Dmel\CG11964, LD41978p in Drosophila melanogaster [Q9VHJ7]

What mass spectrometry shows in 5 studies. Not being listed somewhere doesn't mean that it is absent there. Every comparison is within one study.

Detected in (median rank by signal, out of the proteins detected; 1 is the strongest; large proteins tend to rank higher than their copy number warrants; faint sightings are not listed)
  S2R+ cells — rank 1500 of 4200 (1 study)
  head — rank 2000 of 6200 (2 studies, 870 to 3200)

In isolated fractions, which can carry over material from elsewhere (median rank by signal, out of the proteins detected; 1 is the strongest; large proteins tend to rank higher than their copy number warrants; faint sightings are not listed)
  embryo, nucleus — rank 590 of 3600 (1 study)

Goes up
  indirect flight muscles of adult Drosophila melanogaster | salm knockdown vs wild type | 2.3-fold (n=2)